Pyrroline hydroxycarboxylic acid

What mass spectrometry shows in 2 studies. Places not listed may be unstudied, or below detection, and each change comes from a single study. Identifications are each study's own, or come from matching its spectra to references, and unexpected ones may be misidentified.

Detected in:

* bone marrow (Mus musculus)	1 study
* kidney (Mus musculus)	1 study

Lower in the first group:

* ischemia-reperfusion injury vs sham — kidney of adult male C57BL/6 mice 21 days after unilateral renal surgery — 11-fold (n=4)